# Proteins labelled near SSBP1 in human HEK293T cells, compared with a control IgG [1-292 of 585]

Antibody-guided proximity labeling uses an antibody against a chosen protein to bring a labeling enzyme into place, so that proteins close to that target are tagged, pulled down and identified by mass spectrometry. Here the target was SSBP1, a single-stranded DNA-binding protein that sits in the mitochondrial matrix with the mitochondrial DNA. A non-specific IgG antibody run the same way shows background binding.

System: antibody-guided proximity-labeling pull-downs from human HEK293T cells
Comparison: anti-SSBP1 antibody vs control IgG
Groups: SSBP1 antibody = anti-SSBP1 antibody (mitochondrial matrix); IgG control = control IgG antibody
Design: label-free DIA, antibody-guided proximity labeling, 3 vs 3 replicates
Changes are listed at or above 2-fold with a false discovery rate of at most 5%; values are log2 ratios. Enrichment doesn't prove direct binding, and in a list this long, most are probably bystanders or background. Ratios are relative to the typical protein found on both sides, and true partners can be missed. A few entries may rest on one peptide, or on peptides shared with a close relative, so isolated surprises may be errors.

Of 2424 proteins compared, 585 were enriched.

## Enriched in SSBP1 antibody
Gene	Protein	Log2 ratio
NDUFB10	NADH dehydrogenase [ubiquinone] 1 beta subcomplex subunit 10	+6.1
NDUFB8	NADH dehydrogenase [ubiquinone] 1 beta subcomplex subunit 8, mitochondrial	+5.6
BCKDHA	2-oxoisovalerate dehydrogenase subunit alpha, mitochondrial	+5.3
PPP1R12A	Protein phosphatase 1 regulatory subunit 12A	+5.2
ISCU	Iron-sulfur cluster assembly enzyme ISCU	+4.8
AK4	Adenylate kinase 4, mitochondrial	+4.8
ATP5PD	ATP synthase peripheral stalk subunit d, mitochondrial	+4.7
PDHX	Pyruvate dehydrogenase protein X component, mitochondrial	+4.7
TOMM70	Mitochondrial import receptor subunit TOM70	+4.5
GCDH	Glutaryl-CoA dehydrogenase, mitochondrial	+4.5
NAPA	Alpha-soluble NSF attachment protein	+4.1
CALU	Calumenin	+4.1
MRM3	rRNA methyltransferase 3, mitochondrial	+4.0
ATP5IF1	ATPase inhibitor, mitochondrial	+3.9
NDUFA12	NADH dehydrogenase [ubiquinone] 1 alpha subcomplex subunit 12	+3.9
COQ5	2-methoxy-6-polyprenyl-1,4-benzoquinol methylase, mitochondrial	+3.8
HTRA2	Serine protease HTRA2, mitochondrial	+3.8
NDUFB4	NADH dehydrogenase [ubiquinone] 1 beta subcomplex subunit 4	+3.8
IMMT	MICOS complex subunit MIC60	+3.8
ACSS1	Acetyl-coenzyme A synthetase 2-like, mitochondrial	+3.8
DST	Dystonin	+3.7
COX5B	Cytochrome c oxidase subunit 5B, mitochondrial	+3.7
DIABLO	Diablo IAP-binding mitochondrial protein	+3.7
SDHB	Succinate dehydrogenase [ubiquinone] iron-sulfur subunit, mitochondrial	+3.6
MRPL15	Large ribosomal subunit protein uL15m	+3.6
DLAT	Dihydrolipoyllysine-residue acetyltransferase component of pyruvate dehydrogenase complex, mitochondrial	+3.6
TRMT10C	tRNA methyltransferase 10 homolog C	+3.6
LETM1	Mitochondrial proton/calcium exchanger protein	+3.5
MCAT	Malonyl-CoA-acyl carrier protein transacylase, mitochondrial	+3.5
DLST	Dihydrolipoyllysine-residue succinyltransferase component of 2-oxoglutarate dehydrogenase complex, mitochondrial	+3.5
EARS2	Nondiscriminating glutamyl-tRNA synthetase EARS2, mitochondrial	+3.5
ACAT1	Acetyl-CoA acetyltransferase, mitochondrial	+3.5
PDHA1	Pyruvate dehydrogenase E1 component subunit alpha, somatic form, mitochondrial	+3.5
HDHD5	Haloacid dehalogenase-like hydrolase domain-containing 5	+3.5
MGME1	Mitochondrial genome maintenance exonuclease 1	+3.4
CKAP4	Cytoskeleton-associated protein 4	+3.4
CHCHD3	MICOS complex subunit MIC19	+3.4
NDUFS2	NADH dehydrogenase [ubiquinone] iron-sulfur protein 2, mitochondrial	+3.4
ECI1	Enoyl-CoA delta isomerase 1, mitochondrial	+3.4
ACSF2	Medium-chain acyl-CoA ligase ACSF2, mitochondrial	+3.4
ATP5ME	ATP synthase F(0) complex subunit e, mitochondrial	+3.4
LRPPRC	Leucine-rich PPR motif-containing protein, mitochondrial	+3.4
HSPD1	60 kDa heat shock protein, mitochondrial	+3.4
MRPS23	Small ribosomal subunit protein mS23	+3.3
PDHB	Pyruvate dehydrogenase E1 component subunit beta, mitochondrial	+3.3
DBT	Lipoamide acyltransferase component of branched-chain alpha-keto acid dehydrogenase complex, mitochondrial	+3.2
SUCLA2	Succinate--CoA ligase [ADP-forming] subunit beta, mitochondrial	+3.2
HADHB	Trifunctional enzyme subunit beta, mitochondrial	+3.2
RAB3GAP1	Rab3 GTPase-activating protein catalytic subunit	+3.2
RHOT2	Mitochondrial Rho GTPase 2	+3.2
AARS2	Alanine--tRNA ligase, mitochondrial	+3.2
IDH3B	Isocitrate dehydrogenase [NAD] subunit beta, mitochondrial	+3.2
ACADM	Medium-chain specific acyl-CoA dehydrogenase, mitochondrial	+3.2
MACROD1	ADP-ribose glycohydrolase MACROD1	+3.2
ACADSB	Short/branched chain specific acyl-CoA dehydrogenase, mitochondrial	+3.2
TFB1M	Dimethyladenosine transferase 1, mitochondrial	+3.2
CTNND1	Catenin delta-1	+3.2
GRPEL1	GrpE protein homolog 1, mitochondrial	+3.1
MTIF2	Translation initiation factor IF-2, mitochondrial	+3.1
PITRM1	Presequence protease, mitochondrial	+3.1
CLPX	ATP-dependent clpX-like chaperone, mitochondrial	+3.1
MPST	3-mercaptopyruvate sulfurtransferase	+3.1
NFS1	Cysteine desulfurase	+3.0
FKBP10	Peptidyl-prolyl cis-trans isomerase FKBP10	+3.0
SUPV3L1	ATP-dependent RNA helicase SUPV3L1, mitochondrial	+3.0
ABHD10	Palmitoyl-protein thioesterase ABHD10, mitochondrial	+3.0
TFAM	Transcription factor A, mitochondrial	+3.0
YTHDF1	YTH domain-containing family protein 1	+3.0
PMPCA	Mitochondrial-processing peptidase subunit alpha	+3.0
HSPA9	Stress-70 protein, mitochondrial	+3.0
RARS2	Probable arginine--tRNA ligase, mitochondrial	+3.0
ATP5PB	ATP synthase peripheral stalk subunit b, mitochondrial	+2.9
IARS2	Isoleucine--tRNA ligase, mitochondrial	+2.9
ATP5PO	ATP synthase peripheral stalk subunit OSCP, mitochondrial	+2.9
MRPL23	Large ribosomal subunit protein uL23m	+2.9
WARS2	Tryptophan--tRNA ligase, mitochondrial	+2.9
TMLHE	Trimethyllysine dioxygenase, mitochondrial	+2.9
MRPS26	Small ribosomal subunit protein mS26	+2.9
TIMM50	Mitochondrial import inner membrane translocase subunit TIM50	+2.9
ETFB	Electron transfer flavoprotein subunit beta	+2.9
TSFM	Elongation factor Ts, mitochondrial	+2.9
ANK2	Ankyrin-2	+2.9
HMGCL	Hydroxymethylglutaryl-CoA lyase, mitochondrial	+2.9
ECHS1	Enoyl-CoA hydratase, mitochondrial	+2.9
BPHL	Serine hydrolase BPHL	+2.9
SSBP1	Single-stranded DNA-binding protein, mitochondrial	+2.8
USP15	Ubiquitin carboxyl-terminal hydrolase 15	+2.8
MRPL22	Large ribosomal subunit protein uL22m	+2.8
OPA1	Dynamin-like GTPase OPA1, mitochondrial	+2.8
FH	Fumarate hydratase, mitochondrial	+2.8
PDK3	[Pyruvate dehydrogenase (acetyl-transferring)] kinase isozyme 3, mitochondrial	+2.8
DLD	Dihydrolipoyl dehydrogenase, mitochondrial	+2.8
LARP4	La-related protein 4	+2.8
PRORP	Mitochondrial ribonuclease P catalytic subunit	+2.8
TST	Thiosulfate sulfurtransferase	+2.7
NDUFB11	NADH dehydrogenase [ubiquinone] 1 beta subcomplex subunit 11, mitochondrial	+2.7
AFG3L2	Mitochondrial inner membrane m-AAA protease component AFG3L2	+2.7
PDLIM5	PDZ and LIM domain protein 5	+2.7
SPART	Spartin	+2.7
SDHA	Succinate dehydrogenase [ubiquinone] flavoprotein subunit, mitochondrial	+2.7
MAVS	Mitochondrial antiviral-signaling protein	+2.7
MRPL12	Large ribosomal subunit protein bL12m	+2.7
MTX2	Metaxin-2	+2.7
ALDH6A1	Methylmalonate-semialdehyde/malonate-semialdehyde dehydrogenase [acylating], mitochondrial	+2.7
NDUFS1	NADH-ubiquinone oxidoreductase 75 kDa subunit, mitochondrial	+2.6
HK2	Hexokinase-2	+2.6
LONP1	Lon protease homolog, mitochondrial	+2.6
ACO2	Aconitate hydratase, mitochondrial	+2.6
COQ8A	Atypical kinase COQ8A, mitochondrial	+2.6
NDUFA13	NADH dehydrogenase [ubiquinone] 1 alpha subcomplex subunit 13	+2.6
FKBP8	Peptidyl-prolyl cis-trans isomerase FKBP8	+2.6
ARHGAP1	Rho GTPase-activating protein 1	+2.6
NT5DC3	5'-nucleotidase domain-containing protein 3	+2.6
PRDX3	Thioredoxin-dependent peroxide reductase, mitochondrial	+2.6
CS	Citrate synthase, mitochondrial	+2.6
NDUFS3	NADH dehydrogenase [ubiquinone] iron-sulfur protein 3, mitochondrial	+2.5
SKIC3	Superkiller complex protein 3	+2.5
COX4I1	Cytochrome c oxidase subunit 4 isoform 1, mitochondrial	+2.5
FDXR	NADPH:adrenodoxin oxidoreductase, mitochondrial	+2.5
MRPS22	Small ribosomal subunit protein mS22	+2.5
XPNPEP3	Xaa-Pro aminopeptidase 3	+2.5
DICER1	Endoribonuclease Dicer	+2.5
NDUFA10	NADH dehydrogenase [ubiquinone] 1 alpha subcomplex subunit 10, mitochondrial	+2.5
MAPKAPK2/MAPKAPK3	MAP kinase-activated protein kinase 2	+2.5
ECH1	Delta(3,5)-Delta(2,4)-dienoyl-CoA isomerase, mitochondrial	+2.4
PYCR1	Pyrroline-5-carboxylate reductase 1, mitochondrial	+2.4
CHDH	Choline dehydrogenase, mitochondrial	+2.4
SMYD5	Protein-lysine N-trimethyltransferase SMYD5	+2.4
UQCRC1	Cytochrome b-c1 complex subunit 1, mitochondrial	+2.4
IDH2	Isocitrate dehydrogenase [NADP], mitochondrial	+2.4
NSUN4	5-cytosine rRNA methyltransferase NSUN4	+2.4
NDUFAF3	NADH dehydrogenase [ubiquinone] 1 alpha subcomplex assembly factor 3	+2.4
PTCD3	Small ribosomal subunit protein mS39	+2.4
ALDH1L2	Mitochondrial 10-formyltetrahydrofolate dehydrogenase	+2.4
CYCS	Cytochrome c	+2.4
MTX1	Metaxin-1	+2.4
TXLNA	Alpha-taxilin	+2.4
GUF1	Translation factor GUF1, mitochondrial	+2.4
UBAP2L	Ubiquitin-associated protein 2-like	+2.4
MMUT	Methylmalonyl-CoA mutase, mitochondrial	+2.4
STRN3	Striatin-3	+2.3
PLPBP	Pyridoxal phosphate homeostasis protein	+2.3
MRPS9	Small ribosomal subunit protein uS9m	+2.3
CPT2	Carnitine O-palmitoyltransferase 2, mitochondrial	+2.3
GGA2	ADP-ribosylation factor-binding protein GGA2	+2.3
MT-CO2	Cytochrome c oxidase subunit 2	+2.3
GSTK1	Glutathione S-transferase kappa 1	+2.3
GATB	Glutamyl-tRNA(Gln) amidotransferase subunit B, mitochondrial	+2.3

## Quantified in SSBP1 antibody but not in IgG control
Gene	Protein	Replicates detected
HIBADH	3-hydroxyisobutyrate dehydrogenase, mitochondrial	3/3
NDUFS8	NADH dehydrogenase [ubiquinone] iron-sulfur protein 8, mitochondrial	3/3
MRPS31	Small ribosomal subunit protein mS31	3/3
RMDN3	Regulator of microtubule dynamics protein 3	3/3
TIMM13	Mitochondrial import inner membrane translocase subunit Tim13	3/3
HCCS	Holocytochrome c-type synthase	3/3
NDUFV2	NADH dehydrogenase [ubiquinone] flavoprotein 2, mitochondrial	3/3
CHCHD2	Coiled-coil-helix-coiled-coil-helix domain-containing protein 2	3/3
GK	Glycerol kinase	3/3
APOO	MICOS complex subunit MIC26	3/3
MRPL54	Large ribosomal subunit protein mL54	3/3
MECR	Enoyl-[acyl-carrier-protein] reductase, mitochondrial	3/3
MRPL10	Large ribosomal subunit protein uL10m	3/3
NDUFB9	NADH dehydrogenase [ubiquinone] 1 beta subcomplex subunit 9	3/3
HSCB	Iron-sulfur cluster co-chaperone protein HscB	3/3
ALDH5A1	Succinate-semialdehyde dehydrogenase, mitochondrial	3/3
NDUFA8	NADH dehydrogenase [ubiquinone] 1 alpha subcomplex subunit 8	3/3
GPT2	Alanine aminotransferase 2	3/3
GADD45GIP1	Large ribosomal subunit protein mL64	3/3
CARS2	Probable cysteine--tRNA ligase, mitochondrial	3/3
LYRM7	Complex III assembly factor LYRM7	3/3
PDP1	[Pyruvate dehydrogenase [acetyl-transferring]]-phosphatase 1, mitochondrial	3/3
NDUFAF4	NADH dehydrogenase [ubiquinone] 1 alpha subcomplex assembly factor 4	3/3
SCO2	Protein SCO2 homolog, mitochondrial	3/3
NDUFA7	NADH dehydrogenase [ubiquinone] 1 alpha subcomplex subunit 7	3/3
NDUFAF2	NADH dehydrogenase [ubiquinone] 1 alpha subcomplex assembly factor 2	3/3
SCP2	Sterol carrier protein 2	3/3
TTC19	Tetratricopeptide repeat protein 19, mitochondrial	3/3
MRPS14	Small ribosomal subunit protein uS14m	3/3
COX7A2L	Cytochrome c oxidase subunit 7A2-like, mitochondrial	3/3
ALDH4A1	Delta-1-pyrroline-5-carboxylate dehydrogenase, mitochondrial	3/3
NENF	Neudesin	3/3
RCC1L	RCC1-like G exchanging factor-like protein	3/3
COA6	Cytochrome c oxidase assembly factor 6 homolog	3/3
CBFB	Core-binding factor subunit beta	3/3
TUT7	Terminal uridylyltransferase 7	3/3
UCHL1	Ubiquitin carboxyl-terminal hydrolase isozyme L1	3/3
GCLC	Glutamate--cysteine ligase catalytic subunit	3/3
ACOT13	Acyl-coenzyme A thioesterase 13	3/3
NDUFS5	NADH dehydrogenase [ubiquinone] iron-sulfur protein 5	3/3
PDK2	[Pyruvate dehydrogenase (acetyl-transferring)] kinase isozyme 2, mitochondrial	3/3
ACAD10	Acyl-CoA dehydrogenase family member 10	3/3
PTGES2	Prostaglandin E synthase 2	3/3
ERP44	Endoplasmic reticulum resident protein 44	3/3
NDUFC2	NADH dehydrogenase [ubiquinone] 1 subunit C2	3/3
MRPS6	Small ribosomal subunit protein bS6m	3/3
AK3	GTP:AMP phosphotransferase AK3, mitochondrial	3/3
PPP1R13L	RelA-associated inhibitor	3/3
PDP2	[Pyruvate dehydrogenase [acetyl-transferring]]-phosphatase 2, mitochondrial	3/3
COA7	Cytochrome c oxidase assembly factor 7	3/3
MRPS18B	Small ribosomal subunit protein mS40	3/3
CLTB	Clathrin light chain B	3/3
MRPL49	Large ribosomal subunit protein mL49	3/3
VAPA	Vesicle-associated membrane protein-associated protein A	3/3
UBE2I	SUMO-conjugating enzyme UBC9	3/3
MTNAP1	Mitochondrial nucleoid-associated protein 1	3/3
TIMM10	Mitochondrial import inner membrane translocase subunit Tim10	3/3
NFKB2	Nuclear factor NF-kappa-B p100 subunit	3/3
GLRX5	Glutaredoxin-related protein 5, mitochondrial	3/3
DGUOK	Deoxyguanosine kinase, mitochondrial	3/3
SRP54	Signal recognition particle subunit SRP54	3/3
TFB2M	Dimethyladenosine transferase 2, mitochondrial	3/3
DMAC2	Distal membrane-arm assembly complex protein 2	3/3
NFU1	NFU1 iron-sulfur cluster scaffold homolog, mitochondrial	3/3
MRPL55	Large ribosomal subunit protein mL55	3/3
CMC1	COX assembly mitochondrial protein homolog	3/3
MMAB	Corrinoid adenosyltransferase MMAB	3/3
TTC4	Tetratricopeptide repeat protein 4	3/3
MRPS25	Small ribosomal subunit protein mS25	3/3
SIRT3	NAD-dependent protein deacetylase sirtuin-3, mitochondrial	3/3
MFF	Mitochondrial fission factor	3/3
LYRM2	LYR motif-containing protein 2	3/3
TYMS	Thymidylate synthase	3/3
KNTC1	Kinetochore-associated protein 1	3/3
MRPL1	Large ribosomal subunit protein uL1m	3/3
RBMS1	RNA-binding motif, single-stranded-interacting protein 1	3/3
DMAC2L	ATP synthase subunit s, mitochondrial	3/3
FAM136A	Protein FAM136A	3/3
GTPBP10	GTP-binding protein 10	3/3
MRPL42	Large ribosomal subunit protein mL42	3/3
BAG3	BAG family molecular chaperone regulator 3	3/3
CERS5	Ceramide synthase 5	3/3
STAM	Signal transducing adapter molecule 1	3/3
UBL5	Ubiquitin-like protein 5	3/3
MIA3	Transport and Golgi organization protein 1 homolog	3/3
ECSIT	Evolutionarily conserved signaling intermediate in Toll pathway, mitochondrial	3/3
CRTAP	Cartilage-associated protein	3/3
ETHE1	Persulfide dioxygenase ETHE1, mitochondrial	3/3
GTPBP8	GTP-binding protein 8	3/3
KGD4	Alpha-ketoglutarate dehydrogenase component 4	3/3
ALAS1	5-aminolevulinate synthase, non-specific, mitochondrial	3/3
OTUD6B	Deubiquitinase OTUD6B	3/3
COQ9	Ubiquinone biosynthesis protein COQ9, mitochondrial	3/3
SARDH	Sarcosine dehydrogenase, mitochondrial	3/3
POLR1A	DNA-directed RNA polymerase I subunit RPA1	3/3
NUFIP2	FMR1-interacting protein NUFIP2	3/3
GATC	Glutamyl-tRNA(Gln) amidotransferase subunit C, mitochondrial	3/3
NLRX1	NLR family member X1	3/3
FASTKD3	FAST kinase domain-containing protein 3, mitochondrial	3/3
NAPG	Gamma-soluble NSF attachment protein	3/3
PIN4	Peptidyl-prolyl cis-trans isomerase NIMA-interacting 4	3/3
GIGYF2	GRB10-interacting GYF protein 2	3/3
YIPF5	Protein YIPF5	3/3
TACC1	Transforming acidic coiled-coil-containing protein 1	3/3
LEMD2	LEM domain-containing protein 2	3/3
MT-CYB	Cytochrome b	3/3
NT5C3B	7-methylguanosine phosphate-specific 5'-nucleotidase	3/3
CLINT1	Clathrin interactor 1	3/3
NDUFAB1	Acyl carrier protein, mitochondrial	3/3
SYNGR2	Synaptogyrin-2	3/3
GOLGA2	Golgin subfamily A member 2	3/3
DGLUCY	D-glutamate cyclase, mitochondrial	3/3
TIMM23	Mitochondrial import inner membrane translocase subunit Tim23	3/3
SH3GLB2	Endophilin-B2	3/3
UBAP2	Ubiquitin-associated protein 2	3/3
COQ8B	Atypical kinase COQ8B, mitochondrial	3/3
FARS2	Phenylalanine--tRNA ligase, mitochondrial	3/3
MYG1	MYG1 exonuclease	3/3
WFS1	Wolframin	3/3
LIMA1	LIM domain and actin-binding protein 1	3/3
ZPR1	Zinc finger protein ZPR1	3/3
ANAPC7	Anaphase-promoting complex subunit 7	3/3
TRUB1	Pseudouridylate synthase TRUB1	3/3
TRIM4	E3 ubiquitin-protein ligase TRIM4	3/3
RDH13	Retinol dehydrogenase 13	3/3
WBP2	WW domain-binding protein 2	3/3
BIRC6	Dual E2 ubiquitin-conjugating enzyme/E3 ubiquitin-protein ligase BIRC6	3/3
DBNL	Drebrin-like protein	3/3
TEX264	Testis-expressed protein 264	3/3
AACS	Acetoacetyl-CoA synthetase	3/3
DOCK11	Dedicator of cytokinesis protein 11	3/3
SNX1	Sorting nexin-1	3/3
ARFIP2	Arfaptin-2	3/3
SGTA	Small glutamine-rich tetratricopeptide repeat-containing protein alpha	3/3
RUFY1	RUN and FYVE domain-containing protein 1	3/3
ALKBH1	Nucleic acid dioxygenase ALKBH1	3/3
CPD	Carboxypeptidase D	3/3
VPS28	Vacuolar protein sorting-associated protein 28 homolog	3/3
COQ6	Ubiquinone biosynthesis monooxygenase COQ6, mitochondrial	3/3
GRB2	Growth factor receptor-bound protein 2	3/3
CHCHD6	MICOS complex subunit MIC25	3/3
NDUFS4	NADH dehydrogenase [ubiquinone] iron-sulfur protein 4, mitochondrial	3/3
SNX2	Sorting nexin-2	3/3
UBE2V1	Ubiquitin-conjugating enzyme E2 variant 1	3/3

The most enriched proteins are largely mitochondrial, including complex I subunits (NDUFB10, NDUFB8, NDUFA12, NDUFB4), pyruvate dehydrogenase components (PDHX, DLAT), mitoribosomal proteins and matrix enzymes such as BCKDHA and GCDH. A few non-mitochondrial proteins such as CALU, PPP1R12A and DST also score highly, which likely reflects labeling or binding beyond the organelle. This is an enrichment over background, not a measure of how abundant these proteins are in the cell.